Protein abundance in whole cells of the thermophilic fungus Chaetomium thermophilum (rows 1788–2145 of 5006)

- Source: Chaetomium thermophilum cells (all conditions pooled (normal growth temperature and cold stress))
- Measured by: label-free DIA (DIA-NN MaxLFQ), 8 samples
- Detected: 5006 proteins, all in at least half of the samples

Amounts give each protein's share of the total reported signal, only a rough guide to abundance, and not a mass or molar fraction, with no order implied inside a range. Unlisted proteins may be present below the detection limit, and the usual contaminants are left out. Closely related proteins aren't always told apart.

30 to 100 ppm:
- CTHT_0000110 – Putative glycogen storage control protein [G0RXR4]
- CTHT_0000320 – RING-type E3 ubiquitin transferase [G0RXT5]
- CTHT_0000660 – fructose-2,6-bisphosphate 2-phosphatase [G0RYV0]
- CTHT_0000720 – Replication factor C subunit 3 [G0RYV6]
- CTHT_0000870 – Uncharacterized protein [G0RYX0]
- CTHT_0001030 – Thioredoxin domain-containing protein [G0RYY6]
- CTHT_0001720 – Putative antiviral protein [G0RZ51]
- CTHT_0001750 – Ubiquitin-activating enzyme-like protein [G0RZ54]
- CTHT_0002080 – DNA-directed RNA polymerase subunit beta [G0RZ86]
- CTHT_0002530 – Large ribosomal subunit protein uL3m [G0RZD0]
- CTHT_0002780 – allantoicase [G0RZF5]
- CTHT_0002950 – Putative U4/U6 small nuclear ribonucleoprotein [G0RZH2]
- CTHT_0003190 – Actin cytoskeleton-regulatory complex protein SLA1 [G0RZJ6]
- CTHT_0003400 – Uncharacterized protein [G0RZL7]
- CTHT_0003520 – Splicing factor U2AF subunit [G0RZM8]
- CTHT_0004040 – Serine-threonine kinase receptor-associated protein [G0RZS7]
- CTHT_0004520 – WD40 repeat-containing protein [G0RXW4]
- CTHT_0004670 – Geranylgeranyl transferase type-2 subunit alpha [G0RXX9]
- CTHT_0004680 – tRNA(Ile)-lysidine synthetase [G0RXY0]
- CTHT_0004990 – Autophagy-related protein [G0RY09]
- CTHT_0005640 – Putative cytoplasm protein [G0RY70]
- CTHT_0006580 – HTH myb-type domain-containing protein [G0RYG2]
- CTHT_0006730 – V-type proton ATPase subunit a [G0RYH7]
- CTHT_0006960 – RNA splicing factor (Pad-1)-like protein [G0RYJ9]
- CTHT_0007120 – Kinase [G0RYL5]
- CTHT_0007620 – Mitochondrial ribosomal protein s19-like protein [G0RYR5]
- CTHT_0007900 – GTPase-activating protein gyp2-like protein [G0RZW8]
- CTHT_0008620 – GTP-binding protein [G0S038]
- CTHT_0008630 – Dolichyl-phosphate-mannose--protein mannosyltransferase [G0S039]
- CTHT_0008820 – Intracellular protein transport-like protein [G0S057]
- CTHT_0008960 – Exonuclease domain-containing protein [G0S071]
- CTHT_0009170 – DNA-directed RNA polymerase subunit [G0S089]
- CTHT_0009420 – Nuclear protein localization protein 4 [G0S0B4]
- CTHT_0009750 – Vacuolar protein sorting-associated protein 26-like protein [G0S0E6]
- CTHT_0009980 – Large ribosomal subunit protein uL2m [G0S0G9]
- CTHT_0010020 – Zn(2)-C6 fungal-type domain-containing protein [G0S0H3]
- CTHT_0010100 – PHD zinc finger-like protein [G0S0I1]
- CTHT_0010170 – RNA polymerase Rpb4/RPC9 core domain-containing protein [G0S0I8]
- CTHT_0010550 – Mitochondrial ribosomal protein s24-like protein [G0S0M5]
- CTHT_0011740 – IMP-specific 5'-nucleotidase 1 [G0S0Z1]
- CTHT_0011800 – PH domain-containing protein [G0S0Z6]
- CTHT_0011970 – Large ribosomal subunit protein mL45 [G0S113]
- CTHT_0012030 – Uncharacterized protein [G0S119]
- CTHT_0012160 – Putative GTP binding protein [G0S131]
- CTHT_0012200 – Uncharacterized protein [G0S135]
- CTHT_0013010 – Putative GTP-binding protein [G0S1B5]
- CTHT_0013150 – RRM domain-containing protein [G0S1C9]
- CTHT_0013230 – Non-structural maintenance of chromosomes element 4 [G0S1D7]
- CTHT_0013600 – Protein prenyltransferase [G0S1H3]
- CTHT_0013750 – LicD/FKTN/FKRP nucleotidyltransferase domain-containing protein [G0S1I8]
- CTHT_0013900 – RING-CH-type domain-containing protein [G0S1K2]
- CTHT_0014270 – D-arabinono-1,4-lactone oxidase [G0S1N8]
- CTHT_0014300 – Ribosomal RNA-processing protein 43 [G0S1P1]
- CTHT_0014310 – Transcription factor regA-like protein [G0S1P2]
- CTHT_0014720 – NAD(P)-binding protein [G0S1T2]
- CTHT_0014780 – Putative mitochondrial 40s ribosomal protein [G0S1T8]
- CTHT_0014800 – V-SNARE coiled-coil homology domain-containing protein [G0S1U0]
- CTHT_0014930 – Putative myosin type-2 heavy chain protein [G0S1V2]
- CTHT_0015100 – mitogen-activated protein kinase kinase [G0S1W8]
- CTHT_0015380 – ATP-dependent RNA helicase [G0S1Z3]
- CTHT_0015500 – E3 ubiquitin-protein ligase PEP5 [G0S204]
- CTHT_0015880 – tRNA (uracil(54)-C(5))-methyltransferase [G0S239]
- CTHT_0016010 – Required for respiratory growth protein 9, mitochondrial [G0S252]
- CTHT_0016050 – DNA-directed RNA polymerase II subunit RPB3 [G0S256]
- CTHT_0016130 – Uncharacterized protein [G0S264]
- CTHT_0016260 – Conserved oligomeric Golgi complex subunit 3 [G0S277]
- CTHT_0016580 – Hydrolase-like protein [G0S2A8]
- CTHT_0016880 – mRNA 3'-end-processing protein RNA14 [G0S2D8]
- CTHT_0017050 – asparagine--tRNA ligase [G0S2F5]
- CTHT_0017100 – Uncharacterized protein [G0S2G0]
- CTHT_0017310 – Hpc2-related domain-containing protein [G0S2I1]
- CTHT_0017390 – Putative oxysterol binding protein [G0S2I9]
- CTHT_0017470 – Putative ADP-ribosylation factor-binding protein [G0S2J7]
- CTHT_0018080 – AB hydrolase-1 domain-containing protein [G0S2Q4]
- CTHT_0018200 – Zinc finger domain-containing protein [G0S2R6]
- CTHT_0019770 – Small ribosomal subunit protein mS37 [G0S359]
- CTHT_0020230 – Putative sit4-associating protein [G0S399]
- CTHT_0020670 – alpha-1,3-glucan synthase [G0S3E0]
- CTHT_0022040 – Signal recognition particle receptor subunit beta [G0S401]
- CTHT_0022160 – Putative phosphoinositide binding protein [G0S411]
- CTHT_0022490 – Importin N-terminal domain-containing protein [G0S4E1]
- CTHT_0022640 – Uncharacterized protein [G0S4F6]
- CTHT_0022730 – Large ribosomal subunit protein mL67 [G0S4G5]
- CTHT_0022860 – mitogen-activated protein kinase [G0S4H6]
- CTHT_0022960 – Putative cell division cycle protein [G0S4I6]
- CTHT_0022990 – Class E vacuolar protein-sorting machinery protein HSE1 [G0S4I9]
- CTHT_0023150 – DNA-directed RNA polymerase-like protein [G0S4Q4]
- CTHT_0023260 – GPI ethanolamine phosphate transferase 3-like protein [G0S4R5]
- CTHT_0023640 – Mitochondrial import inner membrane translocase subunit [G0S506]
- CTHT_0023770 – Putative actin-related protein [G0S519]
- CTHT_0023940 – intramembrane prenyl-peptidase Rce1 [G0S535]
- CTHT_0024050 – Isochorismatase-like domain-containing protein [G0S546]
- CTHT_0024090 – Pre-mRNA-splicing factor RSE1 [G0S5A2]
- CTHT_0024290 – SMP-30/Gluconolactonase/LRE-like region domain-containing protein [G0S5C2]
- CTHT_0024380 – COP9 signalosome complex subunit 1 [G0S5D1]
- CTHT_0024430 – Ubiquitin thiolesterase-like protein [G0S5D6]
- CTHT_0024450 – Mitotic checkpoint regulator, MAD2B-interacting-domain-containing protein [G0S5D8]
- CTHT_0024600 – Putative bud site selection protein [G0S5F3]
- CTHT_0024640 – U3 small nucleolar RNA-associated protein 10 [G0S5L1]
- CTHT_0024750 – L-type lectin-like domain-containing protein [G0S5M0]
- CTHT_0025150 – Pre-rRNA-processing protein RIX1 [G0S5R0]
- CTHT_0025190 – tRNA-dihydrouridine(16/17) synthase [NAD(P)(+)] [G0S5W7]
- CTHT_0025600 – Ubiquitin ligase activity-like protein [G0S608]
- CTHT_0025850 – Ubiquitin-like 1-activating enzyme E1A [G0S685]
- CTHT_0026600 – G protein beta subunit-like protein [G0S6L1]
- CTHT_0026970 – COP9 signalosome complex subunit 5 [G0S6V1]
- CTHT_0027030 – Prephenate dehydrogenase [NADP(+)] [G0S6V7]
- CTHT_0027060 – Alkaline phosphatase [G0S6W0]
- CTHT_0028110 – Serine/threonine-protein kinase BUR1 [G0S7H0]
- CTHT_0028350 – Serine hydrolase-like protein [G0S7J3]
- CTHT_0028510 – Signal peptidase subunit 3 [G0S7R1]
- CTHT_0028550 – DNA replication licensing factor MCM5 [G0S7R5]
- CTHT_0028710 – Ubiquitin-conjugating enzyme E2 2 [G0S7T1]
- CTHT_0028970 – Translation initiation factor 3 C-terminal domain-containing protein [G0S810]
- CTHT_0029080 – Mitochondrial respiratory chain complexes assembly protein rca1-like protein [G0S820]
- CTHT_0029300 – Non-specific serine/threonine protein kinase [G0S842]
- CTHT_0029400 – polynucleotide adenylyltransferase [G0S852]
- CTHT_0029560 – Phosphatase-like protein [G0S8E1]
- CTHT_0029700 – Zinc finger domain-containing protein [G0S8F5]
- CTHT_0030270 – DnaJ homolog 1, mitochondrial [G0S3Q7]
- CTHT_0030750 – Uncharacterized protein [G0S454]
- CTHT_0030920 – Macro domain-containing protein [G0S469]
- CTHT_0031020 – Transcription factor domain-containing protein [G0S479]
- CTHT_0031120 – Uncharacterized protein [G0S489]
- CTHT_0031320 – Galactokinase [G0S4K4]
- CTHT_0031430 – Alternative oxidase [G0S4L5]
- CTHT_0031550 – Zn(2)-C6 fungal-type domain-containing protein [G0S4M6]
- CTHT_0031730 – Enoyl reductase (ER) domain-containing protein [G0S4U7]
- CTHT_0031970 – Putative pre-mRNA polyadenylation factor [G0S4X1]
- CTHT_0032620 – Nuclear control of ATPase protein [G0S585]
- CTHT_0032660 – Uncharacterized protein [G0S589]
- CTHT_0032820 – Lysophospholipase NTE1 [G0S5F9]
- CTHT_0032950 – Sm domain-containing protein [G0S5H2]
- CTHT_0033050 – NOT2/NOT3/NOT5 C-terminal domain-containing protein [G0S5I2]
- CTHT_0033390 – Uncharacterized protein [G0S5R9]
- CTHT_0033490 – Uncharacterized protein [G0S5S9]
- CTHT_0033730 – Signal recognition particle subunit SRP68 [G0S5V2]
- CTHT_0033900 – RRM domain-containing protein [G0S622]
- CTHT_0033930 – DNA-directed RNA polymerases I, II, and III subunit RPABC3 [G0S625]
- CTHT_0033980 – tRNA nucleotidyltransferase-like protein [G0S630]
- CTHT_0034220 – Monopolin complex subunit Csm1/Pcs1 C-terminal domain-containing protein [G0S653]
- CTHT_0034240 – Cystathionine beta-lyase [G0S655]
- CTHT_0034400 – Ubiquitin-interacting motif-containing protein [G0S670]
- CTHT_0034550 – Uncharacterized protein [G0S6D7]
- CTHT_0034670 – non-specific serine/threonine protein kinase [G0S6E9]
- CTHT_0034680 – U2 small nuclear ribonucleoprotein A' [G0S6F0]
- CTHT_0034720 – C2H2-type domain-containing protein [G0S6F3]
- CTHT_0035730 – Vacuolar protein sorting-associated protein 35 [G0S709]
- CTHT_0035930 – GPN-loop GTPase [G0S728]
- CTHT_0036300 – 5'-deoxynucleotidase [G0S7B9]
- CTHT_0036810 – Zinc finger domain-containing protein [G0S7M0]
- CTHT_0037000 – Peptide hydrolase [G0S7N9]
- CTHT_0037140 – mRNA decay factor PAT1 domain-containing protein [G0S7Q2]
- CTHT_0037250 – Acylglycerone-phosphate reductase-like protein [G0S7W7]
- CTHT_0037260 – Palmitoyl-protein thioesterase 1 [G0S7W8]
- CTHT_0037410 – S-adenosyl-L-methionine-dependent methyltransferase [G0S7Y2]
- CTHT_0037480 – CRAL-TRIO domain-containing protein [G0S7Y8]
- CTHT_0037620 – ATP-dependent RNA helicase [G0S802]
- CTHT_0037800 – Putative U3 snoRNP protein [G0S872]
- CTHT_0037820 – COP9 signalosome complex subunit 6 [G0S874]
- CTHT_0037850 – Tr-type G domain-containing protein [G0S877]
- CTHT_0037910 – Senescence domain-containing protein [G0S883]
- CTHT_0037950 – Putative phosphate metabolism protein [G0S887]
- CTHT_0038030 – AB hydrolase-1 domain-containing protein [G0S895]
- CTHT_0038060 – Uncharacterized protein [G0S898]
- CTHT_0038090 – Uncharacterized protein [G0S8A1]
- CTHT_0038120 – Uncharacterized protein [G0S8A4]
- CTHT_0038140 – Putative pre-mRNA splicing protein [G0S8A6]
- CTHT_0038930 – Uncharacterized protein [G0S3U6]
- CTHT_0039120 – Alpha-1,4 glucan phosphorylase [G0S3W5]
- CTHT_0039340 – NADH dehydrogenase [ubiquinone] iron-sulfur protein 4, mitochondrial [G0S3Y7]
- CTHT_0039390 – Putative GTP-binding protein [G0S496]
- CTHT_0039490 – AP complex subunit beta [G0S4A6]
- CTHT_0039760 – Mating factor A secretion protein STE6-like protein [G0S4D2]
- CTHT_0039950 – Copper acquisition factor BIM1-like domain-containing protein [G0S8Q3]
- CTHT_0040520 – Putative very-long-chain protein [G0SA02]
- CTHT_0040650 – Xaa-Pro aminopeptidase [G0SA15]
- CTHT_0040880 – Protein HIR [G0SA37]
- CTHT_0040990 – Srp40 C-terminal domain-containing protein [G0SA48]
- CTHT_0041130 – non-specific serine/threonine protein kinase [G0SA62]
- CTHT_0041220 – Putative cell differentiation protein [G0SA71]
- CTHT_0041300 – Protein kinase domain-containing protein [G0SA79]
- CTHT_0041370 – NAD-dependent epimerase/dehydratase domain-containing protein [G0SA86]
- CTHT_0041460 – C2H2-type domain-containing protein [G0SA95]
- CTHT_0041660 – L-asparaginase-like protein [G0SAB3]
- CTHT_0041800 – Arsenite methyltransferase [G0SAC6]
- CTHT_0041900 – Reductase-like protein [G0SAD6]
- CTHT_0041910 – DNA-directed RNA polymerase subunit [G0SAD7]
- CTHT_0042330 – Putative mitochondrial 2-oxodicarboxylate carrier protein [G0SAH7]
- CTHT_0042580 – ENTH domain-containing protein [G0SAK2]
- CTHT_0042800 – DUF7918 domain-containing protein [G0SAM4]
- CTHT_0043040 – Putative cytochrome c oxidase assembly protein [G0SAP7]
- CTHT_0043300 – Hedgehog receptor-like protein [G0SAS3]
- CTHT_0043360 – Copper-exporting ATPase-like protein [G0S8T9]
- CTHT_0043470 – 3'(2'),5'-bisphosphate nucleotidase [G0S8U6]
- CTHT_0043790 – Putative intermediate filament protein [G0S8X6]
- CTHT_0044160 – ARF GTPase activator-like protein [G0S912]
- CTHT_0044180 – Putative LAS seventeen-binding protein [G0S914]
- CTHT_0044250 – VHS domain-containing protein [G0S921]
- CTHT_0044660 – BPL/LPL catalytic domain-containing protein [G0S959]
- CTHT_0044980 – Cytochrome oxidase c assembly-domain-containing protein [G0S990]
- CTHT_0045060 – Small ribosomal subunit protein mS35 mitochondrial conserved domain-containing protein [G0S998]
- CTHT_0045240 – Mitochondrial thiamine pyrophosphate carrier 1 [G0S9B6]
- CTHT_0045520 – Cytochrome c oxidase assembly-like protein [G0S9E1]
- CTHT_0045960 – choline-phosphate cytidylyltransferase [G0S9I0]
- CTHT_0046400 – Glucosidase 2 subunit beta [G0S9M2]
- CTHT_0046600 – F-box domain-containing protein [G0S9P2]
- CTHT_0046680 – Uncharacterized protein [G0S9Q0]
- CTHT_0046830 – Uncharacterized protein [G0S9R3]
- CTHT_0046920 – GTPase-like protein [G0S9R9]
- CTHT_0046930 – MIT domain-containing protein [G0S9S0]
- CTHT_0047240 – Trafficking protein particle complex subunit BET3 [G0S9U8]
- CTHT_0047430 – NADP-dependent oxidoreductase domain-containing protein [G0S9W6]
- CTHT_0047720 – Putative sporulation-related protein [G0SAT6]
- CTHT_0048070 – t-SNARE coiled-coil homology domain-containing protein [G0SAW9]
- CTHT_0048500 – THUMP domain-containing protein [G0SB11]
- CTHT_0048540 – Ubiquinone biosynthesis protein [G0SB15]
- CTHT_0048770 – Metallo-beta-lactamase domain-containing protein [G0SB38]
- CTHT_0050000 – Iron-sulfur clusters transporter ATM1, mitochondrial [G0SBE6]
- CTHT_0050310 – histone acetyltransferase [G0SCV1]
- CTHT_0050450 – BTB domain-containing protein [G0SD17]
- CTHT_0050780 – C2H2-type domain-containing protein [G0SD46]
- CTHT_0050990 – AP complex subunit sigma [G0SD96]
- CTHT_0051150 – Uncharacterized protein [G0SDB2]
- CTHT_0051220 – Uncharacterized protein [G0SDB8]
- CTHT_0051240 – Putative hmp1 protein [G0SDC0]
- CTHT_0051340 – dual-specificity kinase [G0SDD0]
- CTHT_0051450 – Uncharacterized protein [G0SDE0]
- CTHT_0051490 – Uncharacterized protein [G0SDE4]
- CTHT_0051940 – Delta-aminolevulinic acid dehydratase [G0SDI8]
- CTHT_0052350 – cAMP-dependent protein kinase regulatory subunit [G0SDM9]
- CTHT_0052370 – FACT complex subunit [G0SDN1]
- CTHT_0052550 – Putative lipid transfer protein [G0SDP8]
- CTHT_0052590 – Enoyl CoA hydratase-like protein [G0SDQ2]
- CTHT_0052870 – NADH:flavin oxidoreductase/NADH oxidase N-terminal domain-containing protein [G0SDS9]
- CTHT_0052920 – SCD domain-containing protein [G0SDT4]
- CTHT_0053080 – MICOS complex subunit [G0SDV0]
- CTHT_0053160 – Putative nuclear fusion protein [G0SDV8]
- CTHT_0053180 – Nucleolar complex protein 14 [G0SDW0]
- CTHT_0053840 – WW domain-containing protein [G0SBJ9]
- CTHT_0054070 – Uncharacterized protein [G0SBM1]
- CTHT_0054180 – TUG ubiquitin-like domain-containing protein [G0SBN2]
- CTHT_0054260 – Uncharacterized protein [G0SBP0]
- CTHT_0055130 – Aminotransferase-like protein [G0SBX4]
- CTHT_0055160 – Uncharacterized protein [G0SBX7]
- CTHT_0055290 – 3-hydroxy-3-methylglutaryl coenzyme A reductase [G0SBZ0]
- CTHT_0055360 – DNA-directed RNA polymerase III subunit RPC6 [G0SBZ7]
- CTHT_0055380 – ENTH domain-containing protein [G0SBZ9]
- CTHT_0055480 – Serine/threonine-protein kinase-like protein [G0SC09]
- CTHT_0055830 – UBX domain-containing protein [G0SC40]
- CTHT_0056440 – Small ribosomal subunit protein uS11m [G0SC97]
- CTHT_0056580 – Trehalase [G0SCB0]
- CTHT_0056990 – Putative dynein intermediate chain protein [G0SCF1]
- CTHT_0057100 – Ubiquinone biosynthesis monooxygenase-like protein [G0SCG2]
- CTHT_0057150 – DNA replication licensing factor MCM4 [G0SCG6]
- CTHT_0057180 – Dolichyl-diphosphooligosaccharide--protein glycosyltransferase subunit 1 [G0SCG8]
- CTHT_0057200 – Cystathionine gamma-synthase-like protein [G0SCH0]
- CTHT_0057220 – Arginine N-methyltransferase 2-like protein [G0SCH2]
- CTHT_0057500 – Uncharacterized protein [G0SCJ9]
- CTHT_0057850 – Thioredoxin-like protein [G0SCN4]
- CTHT_0058170 – Zinc finger domain-containing protein [G0SCR6]
- CTHT_0058210 – Peptidyl-prolyl cis-trans isomerase [G0SCS0]
- CTHT_0058230 – Multiple RNA-binding domain-containing protein 1 [G0SCS2]
- CTHT_0058290 – Uncharacterized protein [G0SCS8]
- CTHT_0058700 – Importin N-terminal domain-containing protein [G0SCX4]
- CTHT_0058750 – Zn(2)-C6 fungal-type domain-containing protein [G0SCX9]
- CTHT_0059120 – Putative COP9 signalosome protein [G0SD66]
- CTHT_0059190 – Putative ATP-binding cassette (ABC) transporter protein [G0SD73]
- CTHT_0059630 – mRNA export factor MEX67 [G0SET4]
- CTHT_0059750 – Putative exocyst complex component sec10 protein [G0SEU6]
- CTHT_0059920 – Putative GTP binding protein [G0SEW3]
- CTHT_0060190 – RRM domain-containing protein [G0SEZ0]
- CTHT_0060580 – threonine--tRNA ligase [G0SF27]
- CTHT_0060800 – Putative clathrin binding protein [G0SF49]
- CTHT_0061410 – Putative cytoplasm protein [G0SFB0]
- CTHT_0061490 – L-serine ammonia-lyase [G0SFB8]
- CTHT_0061510 – Probable methionine--tRNA ligase, mitochondrial [G0SFC0]
- CTHT_0061620 – Mannosyl-oligosaccharide glucosidase [G0SFD1]
- CTHT_0062040 – Elongator complex protein 2 [G0SE12]
- CTHT_0062150 – Malic enzyme-like protein [G0SE23]
- CTHT_0062230 – NmrA-like domain-containing protein [G0SE31]
- CTHT_0062310 – Uncharacterized protein [G0SE39]
- CTHT_0062380 – Putative ribosomal protein [G0SE45]
- CTHT_0062490 – RRM domain-containing protein [G0SE55]
- CTHT_0062690 – Centractin [G0SE70]
- CTHT_0063140 – SUMO-conjugating enzyme UBC9 [G0SEB3]
- CTHT_0063310 – Putative transcriptional coactivator HFI1 protein [G0SED0]
- CTHT_0063500 – Ketoreductase domain-containing protein [G0SEE9]
- CTHT_0063550 – Uncharacterized protein [G0SEF4]
- CTHT_0063730 – Uncharacterized protein [G0SEH1]
- CTHT_0063810 – Uncharacterized protein [G0SEH9]
- CTHT_0064650 – Uncharacterized protein [G0SG12]
- CTHT_0064720 – Phosphatidate cytidylyltransferase [G0SG19]
- CTHT_0065530 – U3 small nucleolar RNA-associated protein 13 C-terminal domain-containing protein [G0SG95]
- CTHT_0065650 – Factor arrest protein 11 [G0SGA7]
- CTHT_0065760 – tRNA a64-2'-o-ribosylphosphate transferase-like protein [G0SGB8]
- CTHT_0065800 – rRNA processing protein [G0SGC2]
- CTHT_0065880 – Glutamyl-tRNA synthetase-like protein [G0SGD0]
- CTHT_0066010 – guanosine-diphosphatase [G0SGE3]
- CTHT_0066200 – 60S ribosomal protein L36 [G0SGG0]
- CTHT_0066330 – Structural maintenance of chromosomes protein [G0SGH3]
- CTHT_0066470 – Rhomboid family membrane protein [G0SGI7]
- CTHT_0066500 – 60S ribosomal subunit-like protein [G0SGJ0]
- CTHT_0066560 – Uncharacterized protein [G0SGJ6]
- CTHT_0066730 – Glutamine-dependent NAD(+) synthetase [G0SGL2]
- CTHT_0067000 – DNA helicase [G0SGN6]
- CTHT_0067010 – NADP-dependent oxidoreductase domain-containing protein [G0SGN7]
- CTHT_0067060 – tRNA methyltransferase-like protein [G0SGP2]
- CTHT_0067220 – Uncharacterized protein [G0SGQ8]
- CTHT_0067260 – Aminopeptidase-like protein [G0SGR2]
- CTHT_0067440 – PDZ GRASP-type domain-containing protein [G0SGT0]
- CTHT_0067550 – Sacsin/Nov domain-containing protein [G0SGU0]
- CTHT_0067600 – leucine--tRNA ligase [G0SGU5]
- CTHT_0067960 – Ubiquitin carboxyl-terminal hydrolase [G0SGY0]
- CTHT_0068130 – Protein SSH4 [G0SGZ7]
- CTHT_0068300 – Ribosomal protein bL31m N-terminal domain-containing protein [G0SH12]
- CTHT_0068430 – Kinesin-like protein [G0SH24]
- CTHT_0068550 – Mitochondrial NADH kinase-like protein [G0SH36]
- CTHT_0068600 – Sugar phosphate phosphatase [G0SH40]
- CTHT_0068610 – Uncharacterized protein [G0SH41]
- CTHT_0068640 – Peptidase M20 domain-containing protein 2 [G0SH44]
- CTHT_0068650 – Serum paraoxonase/arylesterase-like protein [G0SH45]
- CTHT_0068680 – 1,3-beta-glucanosyltransferase [G0SH48]
- CTHT_0068870 – Chalcone isomerase-like protein [G0SH64]
- CTHT_0068950 – alpha-1,2-Mannosidase [G0SH72]
- CTHT_0069120 – Carbonic anhydrase [G0SH88]
- CTHT_0069640 – Putative phosphatidylinositol transporter protein [G0SHD5]
- CTHT_0069750 – Midasin [G0SHE6]
- CTHT_0069760 – Uncharacterized protein [G0SHE7]
- CTHT_0069830 – DNA ligase [G0SHF4]
- CTHT_0069890 – Putative ribosomal protein [G0SHG0]
- CTHT_0070320 – Putative nucleolar protein [G0SHK3]
- CTHT_0070650 – Iron-sulfur cluster assembly factor IBA57 homolog, mitochondrial [G0SHN3]
- CTHT_0071210 – Putative iron-sulfur protein [G0SFK9]
- CTHT_0071370 – Uricase [G0SFM4]
- CTHT_0071380 – Large ribosomal subunit protein uL13m [G0SFM5]
- CTHT_0071520 – Guanylate kinase-like domain-containing protein [G0SFN8]
- CTHT_0071710 – GTP-binding protein 1-like protein [G0SFQ3]
- CTHT_0071780 – Uncharacterized protein CTHT_0071780 [P0CT47]
- CTHT_0071880 – Aldo-keto reductase-like protein [G0SFR8]
- CTHT_0072080 – Thioredoxin domain-containing protein [G0SFT6]
- CTHT_0072180 – Large ribosomal subunit protein uL15/eL18 domain-containing protein [G0SFU6]
- CTHT_0072500 – SANT SWI3, ADA2, N-coR and TFIIIB'' DNA-binding domain-containing protein [G0SFX6]
- CTHT_0073270 – Transcriptional regulatory protein DEP1 [G0SHT2]
- CTHT_0073330 – Putative RNA binding protein [G0SHT8]
- CTHT_0073400 – D-lactate dehydrogenase (cytochrome) [G0SHU4]
- CTHT_0073430 – Letm1 RBD domain-containing protein [G0SHU7]
- CTHT_0073450 – Methyltransferase-like protein [G0SHU9]
- EFM7 – Protein N-terminal and lysine N-methyltransferase EFM7 [G0SAL1]
- HT_0057260 – Ribosome biogenesis regulatory protein homolog [G0SCH6]
- MCM7 – DNA replication licensing factor MCM7 [G0SCH4]
- MED17 – Mediator of RNA polymerase II transcription subunit 17 [G0S1R5]
- NMD3 – 60S ribosomal export protein NMD3 [G0S488]
- NOP7 – Pescadillo homolog [G0SHX6]
- NUP192 – Nucleoporin NUP192 [G0S4T0]
- NUP37 – Nucleoporin NUP37 [G0S2X1]
- PSD1 – Phosphatidylserine decarboxylase proenzyme 1, mitochondrial [G0SGZ1]
- UTR4 – Enolase-phosphatase E1 [G0S509]